SMG1, non-specific serine/threonine protein kinase in Gallus gallus

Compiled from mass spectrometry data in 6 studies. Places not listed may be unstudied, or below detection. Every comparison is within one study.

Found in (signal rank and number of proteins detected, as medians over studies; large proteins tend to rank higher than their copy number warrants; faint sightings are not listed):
  DT40 cells [#1400 of 5100 (2 studies, 1300 to 1600)]
  liver [#1700 of 5300 (1 study)]
  bursa of Fabricius (Gallus gallus with Reticuloendotheliosis virus) [#2700 of 5600 (1 study)]
  midbrain [#3000 of 5800 (1 study)]
  brain [#4300 of 6300 (1 study)]